Title: Inosine-5-monophosphate dehydrogenase (guaB) in Nitrososphaera viennensis

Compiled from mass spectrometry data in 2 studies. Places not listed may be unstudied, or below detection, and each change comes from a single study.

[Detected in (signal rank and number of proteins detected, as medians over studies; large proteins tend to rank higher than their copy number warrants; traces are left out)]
• cultured cells | no. 160 of 1100 (2 studies, 58 to 270)

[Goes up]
• Nitrososphaera viennensis strain EN76 cultures | 0.1 mM vs 2 mM inorganic carbon, with catalase | 2.2-fold (n=9)
• Nitrososphaera viennensis strain EN76 cultures | 0 mM vs 0.25 mM inorganic carbon, with pyruvate | 2.6-fold (n=5)